# hem13, Probable oxygen-dependent coproporphyrinogen-III oxidase in Schizosaccharomyces pombe [Q9UTE2]

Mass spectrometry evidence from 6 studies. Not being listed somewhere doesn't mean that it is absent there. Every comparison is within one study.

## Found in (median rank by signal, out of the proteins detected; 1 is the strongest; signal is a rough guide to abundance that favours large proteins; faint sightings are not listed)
cultured cells	rank 500 of 1800 (4 studies, 320 to 690)

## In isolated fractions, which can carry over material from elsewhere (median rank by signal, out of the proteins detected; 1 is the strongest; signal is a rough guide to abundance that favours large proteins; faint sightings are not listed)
cultured cells, culture medium	rank 330 of 2800 (1 study)

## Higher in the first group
phosphate-free medium for 4 h vs before starvation, in Schizosaccharomyces pombe whole-cell lysates: 1.4×
phosphate-free medium for 8 h vs before starvation, in Schizosaccharomyces pombe whole-cell lysates: 1.6×
phosphate-free medium for 12 h vs before starvation, in Schizosaccharomyces pombe whole-cell lysates: 1.7×
phosphate-free medium for 24 h vs before starvation, in Schizosaccharomyces pombe whole-cell lysates: 1.6×
phosphate starvation for 12 h vs phosphate-replete medium, in culture medium of Schizosaccharomyces pombe cells grown in defined synthetic medium for 12 h: 1.5× (n=3)

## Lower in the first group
thiamine (6 h, slp1 repression) vs 0 h, in fission yeast p41-nmt1:slp1 cells grown in EMM: 1.5× (n=4)